## Pseudomonas putida PP_5278 – Aldehyde dehydrogenase family protein

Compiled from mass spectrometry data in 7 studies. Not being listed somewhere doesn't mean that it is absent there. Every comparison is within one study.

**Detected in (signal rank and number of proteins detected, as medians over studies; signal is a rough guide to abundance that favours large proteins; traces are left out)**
- cultured cells: #500 of 1800 (7 studies, 340 to 640)

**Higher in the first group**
- engineered Pseudomonas putida KT2440 strain 2162 cells | gacA deletion vs parent strain | 1.7× (n=4)
- Pseudomonas putida KT2440 wild-type strain cultures | acetate vs glucose as carbon source | 2.6× (n=3)
- Pseudomonas putida KT2440 wild-type strain cultures | glucose with acetate vs glucose alone | 1.6× (n=3)
- Pseudomonas putida KT2440 engineered strain 2595 | 24 h vs 8 h in deepwell plates | 1.5× (n=3)
- Pseudomonas putida KT2440 engineered strain 2595 | 48 h vs 8 h in deepwell plates | 1.6× (n=3)
- Pseudomonas putida KT2440 engineered strain 2595 | 48 h vs 8 h in tubes | 1.7× (n=3)

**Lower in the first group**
- genome-reduced Pseudomonas putida KT2440 SEM1.4 cells grown on acetate minimal medium | acetate-evolved clone vs parental strain, both grown in 100 mM acetate | 1.7× (n=4)